**Microtubule-associated tyrosine carboxypeptidase 1 (MATCAP1), Homo sapiens [Q68EN5]**

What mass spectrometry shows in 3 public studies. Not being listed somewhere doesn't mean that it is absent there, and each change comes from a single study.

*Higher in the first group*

- 10-week cortical organoids differentiated from human induced pluripotent stem cells vs human induced pluripotent stem cells (UCLiOO017-A-1 line) | cortical organoids (IDMA medium) vs undifferentiated iPSCs | quantified only in IDMA organoid (n=3)
- human KOLF2.1J iPSCs differentiated into neurons in culture | day 3 of neuronal differentiation vs undifferentiated iPSCs | quantified only in day 3 (n=5)
- human KOLF2.1J iPSCs differentiated into neurons in culture | day 7 of neuronal differentiation vs undifferentiated iPSCs | quantified only in day 7 (n=5)
- human KOLF2.1J iPSCs differentiated into neurons in culture | day 10 of neuronal differentiation vs undifferentiated iPSCs | quantified only in day 10 (n=5)
- human KOLF2.1J iPSCs differentiated into neurons in culture | day 14 of neuronal differentiation vs undifferentiated iPSCs | quantified only in day 14 (n=5); this study has 2 more such comparisons

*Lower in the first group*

- human iPSC-derived (KOLF2.1J) neurons differentiated for 21 days | H1N1 (MOI 5, 48 h) vs mock infection | 1.5× (n=3)
- human iPSC-derived (KOLF2.1J) neurons differentiated for 21 days | HSV-1 (MOI 0.1, 5 days) vs mock infection | 2× (n=3)
- human iPSC-derived (KOLF2.1J) neurons differentiated for 21 days | HSV-1 (MOI 1, 5 days) vs mock infection | 2.2× (n=3)